BCAL0288 – Transposase IS200-like domain-containing protein, Burkholderia cenocepacia

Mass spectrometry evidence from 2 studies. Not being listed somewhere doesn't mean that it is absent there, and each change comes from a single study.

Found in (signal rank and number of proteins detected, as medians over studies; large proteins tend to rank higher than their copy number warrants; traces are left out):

* cultured cells; #250 of 2200 (2 studies, 180 to 320)

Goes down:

* Burkholderia cenocepacia K56-2 whole cells grown in LB; pglL deletion vs wild type: 1.5x (n=5)
* Burkholderia cenocepacia K56-2 whole cells grown in LB; OGC deletion vs wild type: 1.5x (n=5)